## Gallus gallus CSDE1 (Cold shock domain containing E1)

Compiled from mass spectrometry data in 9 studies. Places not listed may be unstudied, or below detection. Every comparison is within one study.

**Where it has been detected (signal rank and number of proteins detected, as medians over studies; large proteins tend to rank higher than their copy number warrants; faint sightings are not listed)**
- bursa of Fabricius (Gallus gallus with Reticuloendotheliosis virus) | no. 300 of 5600 (1 study)
- DT40 cells | no. 350 of 5100 (2 studies, 280 to 410)
- midbrain | no. 500 of 5800 (1 study)
- chondrogenic micromass culture | no. 520 of 5900 (1 study)
- embryonic fibroblasts | no. 340 of 2300 (1 study)
- brain | no. 770 of 6300 (1 study)
- liver | no. 1800 of 5300 (1 study)

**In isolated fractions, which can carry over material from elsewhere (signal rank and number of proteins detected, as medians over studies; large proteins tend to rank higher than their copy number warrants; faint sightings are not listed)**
- DT40 cells, chromatin | no. 930 of 4200 (1 study)

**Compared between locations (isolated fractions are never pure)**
- Gallus gallus embryo cells | migrasomes (collagen) vs cell body | 1.5× lower (n=3)
- Gallus gallus embryo cells | migrasomes (trypsin) vs cell body | 1.7× lower (n=2)